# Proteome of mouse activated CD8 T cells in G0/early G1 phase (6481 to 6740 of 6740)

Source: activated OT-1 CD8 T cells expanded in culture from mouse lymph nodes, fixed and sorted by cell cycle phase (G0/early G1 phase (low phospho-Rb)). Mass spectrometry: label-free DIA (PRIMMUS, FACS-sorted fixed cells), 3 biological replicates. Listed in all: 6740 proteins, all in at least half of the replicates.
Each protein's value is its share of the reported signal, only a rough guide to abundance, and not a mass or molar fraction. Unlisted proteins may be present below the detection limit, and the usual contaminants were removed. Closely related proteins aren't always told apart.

| symbol | name | amount (ppm) | found in |
| --- | --- | --- | --- |
| Entr1 | Endosome-associated-trafficking regulator 1 | 2.3 | 2/3 |
| Runx1 | Runt-related transcription factor 1 | 2.3 | 3/3 |
| Src | Proto-oncogene tyrosine-protein kinase Src | 2.3 | 2/3 |
| Rad54b | DNA repair and recombination protein RAD54B | 2.3 | 3/3 |
| Homer3 | Homer protein homolog 3 | 2.3 | 2/3 |
| Limk1 | LIM domain kinase 1 | 2.2 | 3/3 |
| Pacs2 | Phosphofurin acidic cluster sorting protein 2 | 2.2 | 3/3 |
| Simc1 | SUMO-interacting motif-containing protein 1 | 2.2 | 3/3 |
| Lyst | Lysosomal-trafficking regulator | 2.2 | 3/3 |
| Pla2g15 | Lysosomal phospholipase A and acyltransferase | 2.2 | 3/3 |
| Ap4b1 | AP-4 complex subunit beta-1 | 2.2 | 3/3 |
| Ank2 | Ankyrin-2 | 2.2 | 2/3 |
| Rhob | Rho-related GTP-binding protein RhoB | 2.2 | 2/3 |
| Pak4 | Serine/threonine-protein kinase PAK 4 | 2.2 | 2/3 |
| Slc23a2 | Solute carrier family 23 member 2 | 2.2 | 3/3 |
| Twnk | Twinkle mtDNA helicase | 2.2 | 3/3 |
| Rgp1 | RAB6A-GEF complex partner protein 2 | 2.2 | 3/3 |
| Tnk2 | Activated CDC42 kinase 1 | 2.2 | 2/3 |
| Fam120b | Constitutive coactivator of peroxisome proliferator-activated receptor gamma | 2.2 | 3/3 |
| Zkscan1 | Zinc finger protein with KRAB and SCAN domains 1 | 2.2 | 3/3 |
| Tbc1d4 | TBC1 domain family member 4 | 2.2 | 3/3 |
| Tcf19 | Transcription factor 19-like protein | 2.2 | 3/3 |
| Basp1 | Brain acid soluble protein 1 | 2.2 | 3/3 |
| Pik3r2 | Phosphatidylinositol 3-kinase regulatory subunit beta | 2.1 | 3/3 |
| Cbx6 | Chromobox protein homolog 6 | 2.1 | 3/3 |
| Btbd1 | BTB/POZ domain-containing protein 1 | 2.1 | 2/3 |
| Garnl3 | GTPase-activating Rap/Ran-GAP domain-like protein 3 | 2.1 | 2/3 |
| Mcm9 | DNA helicase MCM9 | 2.1 | 3/3 |
| Ucp2 | Dicarboxylate carrier UCP2 | 2.1 | 3/3 |
| Ncf1 | Neutrophil cytosol factor 1 | 2.1 | 3/3 |
| Uvssa | UV-stimulated scaffold protein A | 2.1 | 3/3 |
| Fbxl15 | F-box/LRR-repeat protein 15 | 2.1 | 3/3 |
| Stk25 | Serine/threonine-protein kinase 25 | 2.1 | 2/3 |
| Nabp1 | SOSS complex subunit B2 | 2.1 | 3/3 |
| Dop1a | Protein DOP1A | 2.1 | 3/3 |
| Ncoa7 | Nuclear receptor coactivator 7 | 2.1 | 3/3 |
| Bcl3 | B-cell lymphoma 3 protein homolog | 2.1 | 2/3 |
| Hemk1 | MTRF1L release factor glutamine methyltransferase | 2.1 | 3/3 |
| E2f3 | Transcription factor E2F3 | 2.1 | 3/3 |
| Wfs1 | Wolframin | 2.1 | 2/3 |
| E2f8 | Transcription factor E2F8 | 2.1 | 2/3 |
| Tubgcp5 | Gamma-tubulin complex component 5 | 2.1 | 3/3 |
| Unc119 | Protein unc-119 homolog A | 2.1 | 3/3 |
| Dennd5a | DENN domain-containing protein 5A | 2.1 | 3/3 |
| Dtx2 | Probable E3 ubiquitin-protein ligase DTX2 | 2.1 | 2/3 |
| Tank | TRAF family member-associated NF-kappa-B activator | 2.1 | 3/3 |
| Ric1 | Guanine nucleotide exchange factor subunit RIC1 | 2 | 3/3 |
| Mettl23 | Histone-arginine methyltransferase METTL23 | 2 | 3/3 |
| Ift172 | Intraflagellar transport protein 172 homolog | 2 | 2/3 |
| Dusp28 | Dual specificity phosphatase 28 | 2 | 2/3 |
| Tstd3 | Thiosulfate sulfurtransferase/rhodanese-like domain-containing protein 3 | 2 | 3/3 |
| Cenpl | Centromere protein L | 2 | 3/3 |
| Cp | Ceruloplasmin | 2 | 2/3 |
| Nucb2 | Nucleobindin-2 | 2 | 2/3 |
| Ip6k1 | Inositol hexakisphosphate kinase 1 | 2 | 3/3 |
| Pnpla2 | Patatin-like phospholipase domain-containing protein 2 | 2 | 2/3 |
| Mtif3 | Translation initiation factor IF-3, mitochondrial | 2 | 2/3 |
| Phf21a | PHD finger protein 21A | 2 | 3/3 |
| Q91WE4 | UPF0729 protein C18orf32 homolog | 2 | 3/3 |
| Mastl | Serine/threonine-protein kinase greatwall | 2 | 3/3 |
| Ralb | Ras-related protein Ral-B | 2 | 2/3 |
| Pik3ip1 | Phosphoinositide-3-kinase-interacting protein 1 | 2 | 3/3 |
| Lnx2 | Ligand of Numb protein X 2 | 2 | 3/3 |
| Exd2 | Exonuclease 3'-5' domain-containing protein 2 | 2 | 3/3 |
| Esrrb | Steroid hormone receptor ERR2 | 2 | 3/3 |
| Glcci1 | Glucocorticoid-induced transcript 1 protein | 2 | 2/3 |
| Mppe1 | Metallophosphoesterase 1 | 2 | 3/3 |
| Rnf34 | E3 ubiquitin-protein ligase RNF34 | 2 | 3/3 |
| Oasl1 | 2'-5'-oligoadenylate synthase-like protein 1 | 2 | 2/3 |
| Oas1a | 2'-5'-oligoadenylate synthase 1A | 2 | 2/3 |
| Zhx3 | Zinc fingers and homeoboxes protein 3 | 2 | 3/3 |
| Pnpla8 | Calcium-independent phospholipase A2-gamma | 2 | 2/3 |
| Ercc6 | DNA excision repair protein ERCC-6 | 1.9 | 3/3 |
| Slx4 | Structure-specific endonuclease subunit SLX4 | 1.9 | 3/3 |
| Selenow | Selenoprotein W | 1.9 | 3/3 |
| Pop7 | Ribonuclease P protein subunit p20 | 1.9 | 3/3 |
| Atf6b | Cyclic AMP-dependent transcription factor ATF-6 beta | 1.9 | 3/3 |
| Dennd6a | Protein DENND6A | 1.9 | 2/3 |
| Ckap2l | Cytoskeleton-associated protein 2-like | 1.9 | 3/3 |
| L2hgdh | L-2-hydroxyglutarate dehydrogenase, mitochondrial | 1.9 | 2/3 |
| Znf639 | Zinc finger protein 639 | 1.9 | 3/3 |
| Trim41 | E3 ubiquitin-protein ligase TRIM41 | 1.9 | 3/3 |
| Polm | DNA-directed DNA/RNA polymerase mu | 1.9 | 2/3 |
| Hlcs | Biotin--protein ligase | 1.9 | 2/3 |
| Abhd4 | (Lyso)-N-acylphosphatidylethanolamine lipase | 1.9 | 3/3 |
| Vcpkmt | Protein N-lysine methyltransferase METTL21D | 1.9 | 2/3 |
| Tom1l2 | TOM1-like protein 2 | 1.9 | 3/3 |
| Rnf6 | E3 ubiquitin-protein ligase RNF6 | 1.8 | 3/3 |
| Serpine1 | Plasminogen activator inhibitor 1 | 1.8 | 3/3 |
| Kmt5b | Histone-lysine N-methyltransferase KMT5B | 1.8 | 3/3 |
| Mysm1 | Deubiquitinase MYSM1 | 1.8 | 3/3 |
| Fbxo42 | F-box only protein 42 | 1.8 | 2/3 |
| Tmco4 | Transmembrane and coiled-coil domain-containing protein 4 | 1.8 | 3/3 |
| Gxylt1 | Glucoside xylosyltransferase 1 | 1.8 | 3/3 |
| Ung | Uracil-DNA glycosylase | 1.8 | 2/3 |
| Znf740 | Zinc finger protein 740 | 1.8 | 3/3 |
| Jade1 | Protein Jade-1 | 1.8 | 3/3 |
| Lcmt2 | tRNA wybutosine-synthesizing protein 4 | 1.8 | 3/3 |
| Hvcn1 | Voltage-gated hydrogen channel 1 | 1.8 | 2/3 |
| Myo19 | Unconventional myosin-XIX | 1.8 | 2/3 |
| Mthfr | Methylenetetrahydrofolate reductase (NADPH) | 1.8 | 3/3 |
| Slc25a35 | Solute carrier family 25 member 35 | 1.8 | 3/3 |
| Map2k6 | Dual specificity mitogen-activated protein kinase kinase 6 | 1.7 | 2/3 |
| Slco3a1 | Solute carrier organic anion transporter family member 3A1 | 1.7 | 2/3 |
| Sumo3 | Small ubiquitin-related modifier 3 | 1.7 | 3/3 |
| Cxadr | Coxsackievirus and adenovirus receptor homolog | 1.7 | 3/3 |
| Cd151 | CD151 antigen | 1.7 | 3/3 |
| Cibar1 | CBY1-interacting BAR domain-containing protein 1 | 1.7 | 3/3 |
| Hace1 | E3 ubiquitin-protein ligase HACE1 | 1.7 | 3/3 |
| Trerf1 | Transcriptional-regulating factor 1 | 1.7 | 3/3 |
| Tmem222 | Transmembrane protein 222 | 1.7 | 2/3 |
| Elmod2 | ELMO domain-containing protein 2 | 1.7 | 2/3 |
| Atf6 | Cyclic AMP-dependent transcription factor ATF-6 alpha | 1.7 | 2/3 |
| Dnajc25 | DnaJ homolog subfamily C member 25 | 1.7 | 2/3 |
| Kyat1 | Kynurenine--oxoglutarate transaminase 1 | 1.7 | 3/3 |
| Chd9 | Chromodomain-helicase-DNA-binding protein 9 | 1.7 | 2/3 |
| Ankib1 | Ankyrin repeat and IBR domain-containing protein 1 | 1.7 | 3/3 |
| Rnf135 | E3 ubiquitin-protein ligase RNF135 | 1.7 | 3/3 |
| Acp2 | Lysosomal acid phosphatase | 1.7 | 3/3 |
| Mical3 | [F-actin]-monooxygenase MICAL3 | 1.7 | 2/3 |
| Znf131 | Zinc finger protein 131 | 1.7 | 3/3 |
| Mettl8 | tRNA N(3)-cytidine methyltransferase METTL8, mitochondrial | 1.6 | 3/3 |
| Adss1 | Adenylosuccinate synthetase isozyme 1 | 1.6 | 3/3 |
| Naaa | N-acylethanolamine-hydrolyzing acid amidase | 1.6 | 3/3 |
| Kdelr2 | ER lumen protein-retaining receptor 2 | 1.6 | 3/3 |
| Mboat2 | Membrane-bound glycerophospholipid O-acyltransferase 2 | 1.6 | 3/3 |
| Rdh12 | Retinol dehydrogenase 12 | 1.6 | 3/3 |
| Q9CQ90 | Uncharacterized protein C9orf85 homolog | 1.6 | 3/3 |
| Klf2 | Krueppel-like factor 2 | 1.6 | 2/3 |
| Inppl1 | Phosphatidylinositol 3,4,5-trisphosphate 5-phosphatase 2 | 1.6 | 3/3 |
| Gpank1 | G patch domain and ankyrin repeat-containing protein 1 | 1.6 | 3/3 |
| Atg14 | Beclin 1-associated autophagy-related key regulator | 1.6 | 2/3 |
| Rtn1 | Reticulon-1 | 1.6 | 3/3 |
| Ercc5 | DNA excision repair protein ERCC-5 | 1.6 | 3/3 |
| Epcam | Epithelial cell adhesion molecule | 1.6 | 2/3 |
| Pwwp2a | PWWP domain-containing protein 2A | 1.6 | 3/3 |
| Cep162 | Centrosomal protein of 162 kDa | 1.6 | 2/3 |
| Gca | Grancalcin | 1.6 | 3/3 |
| Polg2 | DNA polymerase subunit gamma-2 | 1.6 | 2/3 |
| Ift80 | Intraflagellar transport protein 80 homolog | 1.6 | 3/3 |
| Abhd5 | 1-acylglycerol-3-phosphate O-acyltransferase ABHD5 | 1.5 | 3/3 |
| Sash1 | SAM and SH3 domain-containing protein 1 | 1.5 | 3/3 |
| Prdm15 | PR domain zinc finger protein 15 | 1.5 | 2/3 |
| Cish | Cytokine-inducible SH2-containing protein | 1.5 | 3/3 |
| Pik3ca | Phosphatidylinositol 4,5-bisphosphate 3-kinase catalytic subunit alpha isoform | 1.5 | 2/3 |
| Slc2a6 | Solute carrier family 2, facilitated glucose transporter member 6 | 1.5 | 3/3 |
| Abhd17a | Alpha/beta hydrolase domain-containing protein 17A | 1.5 | 2/3 |
| Fam111a | Serine protease FAM111A | 1.5 | 2/3 |
| Zdhhc8 | Palmitoyltransferase ZDHHC8 | 1.5 | 3/3 |
| Mtmr14 | Phosphatidylinositol-3,5-bisphosphate 3-phosphatase MTMR14 | 1.5 | 3/3 |
| Hdhd3 | Haloacid dehalogenase-like hydrolase domain-containing protein 3 | 1.5 | 3/3 |
| Mvb12b | Multivesicular body subunit 12B | 1.5 | 3/3 |
| Akt3 | RAC-gamma serine/threonine-protein kinase | 1.4 | 3/3 |
| Tjp3 | Tight junction protein ZO-3 | 1.4 | 3/3 |
| Mgat5 | Alpha-1,6-mannosylglycoprotein 6-beta-N-acetylglucosaminyltransferase A | 1.4 | 3/3 |
| Polh | DNA polymerase eta | 1.4 | 3/3 |
| Tada2a | Transcriptional adapter 2-alpha | 1.4 | 2/3 |
| Mad2l2 | Mitotic spindle assembly checkpoint protein MAD2B | 1.4 | 3/3 |
| Zc3h10 | Zinc finger CCCH domain-containing protein 10 | 1.4 | 2/3 |
| Atxn7l3 | Ataxin-7-like protein 3 | 1.4 | 3/3 |
| Cracr2a | EF-hand calcium-binding domain-containing protein 4B | 1.4 | 3/3 |
| Pear1 | Platelet endothelial aggregation receptor 1 | 1.4 | 2/3 |
| Thumpd2 | U6 snRNA (guanine-N(2))-methyltransferase THUMPD2 | 1.4 | 2/3 |
| Slc43a2 | Large neutral amino acids transporter small subunit 4 | 1.4 | 3/3 |
| Ccdc61 | Centrosomal protein CCDC61 | 1.4 | 2/3 |
| Letmd1 | LETM1 domain-containing protein 1 | 1.3 | 2/3 |
| Homer1 | Homer protein homolog 1 | 1.3 | 2/3 |
| Gorasp1 | Golgi reassembly-stacking protein 1 | 1.3 | 2/3 |
| Scamp1 | Secretory carrier-associated membrane protein 1 | 1.3 | 3/3 |
| Rundc1 | RUN domain-containing protein 1 | 1.3 | 2/3 |
| Arid5b | AT-rich interactive domain-containing protein 5B | 1.3 | 3/3 |
| Wwp1 | NEDD4-like E3 ubiquitin-protein ligase WWP1 | 1.3 | 2/3 |
| Zswim1 | Zinc finger SWIM domain-containing protein 1 | 1.3 | 2/3 |
| Hmgn3 | High mobility group nucleosome-binding domain-containing protein 3 | 1.3 | 2/3 |
| Palb2 | Partner and localizer of BRCA2 | 1.3 | 2/3 |
| E2f2 | Transcription factor E2F2 | 1.3 | 3/3 |
| Eid2 | EP300-interacting inhibitor of differentiation 2 | 1.3 | 2/3 |
| Uaca | Uveal autoantigen with coiled-coil domains and ankyrin repeats | 1.3 | 2/3 |
| Cep78 | Centrosomal protein of 78 kDa | 1.3 | 2/3 |
| Slc35f6 | Solute carrier family 35 member F6 | 1.2 | 3/3 |
| Slc27a1 | Long-chain fatty acid transport protein 1 | 1.2 | 3/3 |
| Cpd | Carboxypeptidase D | 1.2 | 2/3 |
| Esco1 | N-acetyltransferase ESCO1 | 1.2 | 2/3 |
| Eme2 | Structure-specific endonuclease subunit EME2 | 1.2 | 3/3 |
| Snx21 | Sorting nexin-21 | 1.2 | 2/3 |
| Shpk | Sedoheptulokinase | 1.2 | 3/3 |
| Sesn3 | Sestrin-3 | 1.2 | 3/3 |
| Znf335 | Zinc finger protein 335 | 1.2 | 3/3 |
| Csgalnact2 | Chondroitin sulfate N-acetylgalactosaminyltransferase 2 | 1.2 | 2/3 |
| Armcx3 | Armadillo repeat-containing X-linked protein 3 | 1.2 | 2/3 |
| Rlig1 | RNA ligase 1 | 1.2 | 2/3 |
| Mpnd | MPN domain-containing protein | 1.1 | 3/3 |
| Tomm6 | Mitochondrial import receptor subunit TOM6 homolog | 1.1 | 3/3 |
| Dcaf12 | DDB1- and CUL4-associated factor 12 | 1.1 | 2/3 |
| Mocs1 | Molybdenum cofactor biosynthesis protein 1 | 1.1 | 2/3 |
| Tfcp2 | Alpha-globin transcription factor CP2 | 1.1 | 3/3 |
| Sirt5 | NAD-dependent protein deacylase sirtuin-5, mitochondrial | 1.1 | 3/3 |
| Senp2 | Sentrin-specific protease 2 | 1.1 | 3/3 |
| Lmbrd2 | G-protein coupled receptor-associated protein LMBRD2 | 1.1 | 2/3 |
| Bdp1 | Transcription factor TFIIIB component B'' homolog | 1.1 | 3/3 |
| Ldlrap1 | Low density lipoprotein receptor adapter protein 1 | 1.1 | 3/3 |
| Ano8 | Anoctamin-8 | 1.1 | 2/3 |
| Slc25a28 | Mitoferrin-2 | 1 | 3/3 |
| Q8VE95 | UPF0598 protein C8orf82 homolog | 1 | 2/3 |
| Orai1 | Calcium release-activated calcium channel protein 1 | 1 | 2/3 |
| Kdelr1 | ER lumen protein-retaining receptor 1 | 1 | 2/3 |
| Ccdc71 | Coiled-coil domain-containing protein 71 | 1 | 2/3 |
| Abca7 | ATP-binding cassette sub-family A member 7 | 1 | 3/3 |
| Abl1 | Tyrosine-protein kinase ABL1 | 0.98 | 3/3 |
| Dzip3 | E3 ubiquitin-protein ligase DZIP3 | 0.97 | 3/3 |
| Daglb | Diacylglycerol lipase-beta | 0.97 | 3/3 |
| Mtres1 | Mitochondrial transcription rescue factor 1 | 0.97 | 2/3 |
| St7 | Suppressor of tumorigenicity 7 protein | 0.95 | 2/3 |
| Nek4 | Serine/threonine-protein kinase Nek4 | 0.95 | 2/3 |
| Slc25a45 | Solute carrier family 25 member 45 | 0.95 | 3/3 |
| Hus1 | Checkpoint protein HUS1 | 0.93 | 2/3 |
| Pkmyt1 | Membrane-associated tyrosine- and threonine-specific cdc2-inhibitory kinase | 0.93 | 3/3 |
| Siae | Sialate O-acetylesterase | 0.91 | 3/3 |
| Pttg1 | Securin | 0.9 | 2/3 |
| Hyls1 | Centriolar and ciliogenesis-associated protein HYLS1 | 0.89 | 3/3 |
| Cep164 | Centrosomal protein of 164 kDa | 0.89 | 2/3 |
| Cxcr4 | C-X-C chemokine receptor type 4 | 0.89 | 3/3 |
| Kif13a | Kinesin-like protein KIF13A | 0.89 | 2/3 |
| Fgf4 | Fibroblast growth factor 4 | 0.85 | 2/3 |
| Cxcr3 | C-X-C chemokine receptor type 3 | 0.85 | 3/3 |
| Atpsckmt | ATP synthase subunit C lysine N-methyltransferase | 0.83 | 2/3 |
| Cd99l2 | CD99 antigen-like protein 2 | 0.81 | 2/3 |
| Pcnx3 | Pecanex-like protein 3 | 0.81 | 2/3 |
| Esrra | Steroid hormone receptor ERR1 | 0.79 | 3/3 |
| Cenpb | Major centromere autoantigen B | 0.77 | 3/3 |
| Zbtb17 | Zinc finger and BTB domain-containing protein 17 | 0.76 | 3/3 |
| Amd2/Amd1 | S-adenosylmethionine decarboxylase proenzyme 2 | 0.72 | 2/3 |
| Cep72 | Centrosomal protein of 72 kDa | 0.72 | 2/3 |
| Rmi2 | RecQ-mediated genome instability protein 2 | 0.7 | 3/3 |
| Pomt1 | Protein O-mannosyl-transferase 1 | 0.7 | 2/3 |
| Eif4ebp2 | Eukaryotic translation initiation factor 4E-binding protein 2 | 0.68 | 3/3 |
| Dipk1a | Divergent protein kinase domain 1A | 0.67 | 2/3 |
| Tnrc6c | Trinucleotide repeat-containing gene 6C protein | 0.66 | 2/3 |
| Mynn | Myoneurin | 0.66 | 2/3 |
| Znf276 | Zinc finger protein 276 | 0.66 | 2/3 |
| Mtnap1 | Mitochondrial nucleoid-associated protein 1 | 0.65 | 2/3 |
| Agtpbp1 | Cytosolic carboxypeptidase 1 | 0.63 | 3/3 |
| Mdm4 | Protein Mdm4 | 0.62 | 2/3 |
| Frs2 | Fibroblast growth factor receptor substrate 2 | 0.61 | 2/3 |
| Hacl1 | 2-hydroxyacyl-CoA lyase 1 | 0.6 | 2/3 |
| Rpp25 | Ribonuclease P protein subunit p25 | 0.6 | 2/3 |
| Galnt10 | Polypeptide N-acetylgalactosaminyltransferase 10 | 0.59 | 2/3 |
| Rnf168 | E3 ubiquitin-protein ligase RNF168 | 0.57 | 3/3 |
| Ralgps2 | Ras-specific guanine nucleotide-releasing factor RalGPS2 | 0.56 | 2/3 |
| Dgcr6 | Protein DGCR6 | 0.52 | 3/3 |
| Lrrc1 | Leucine-rich repeat-containing protein 1 | 0.51 | 3/3 |
| Rab40c | Ras-related protein Rab-40C | 0.51 | 2/3 |
| Fbh1 | F-box DNA helicase 1 | 0.5 | 2/3 |
| Myo9a | Unconventional myosin-IXa | 0.5 | 2/3 |
| Arhgef39 | Rho guanine nucleotide exchange factor 39 | 0.5 | 2/3 |
| Gmcl1 | Germ cell-less protein-like 1 | 0.49 | 2/3 |
| Ralgapa2 | Ral GTPase-activating protein subunit alpha-2 | 0.48 | 3/3 |
| Pknox1 | Homeobox protein PKNOX1 | 0.45 | 3/3 |
| Ttc17 | Tetratricopeptide repeat protein 17 | 0.44 | 2/3 |
| Elovl1 | Very long chain fatty acid elongase 1 | 0.42 | 3/3 |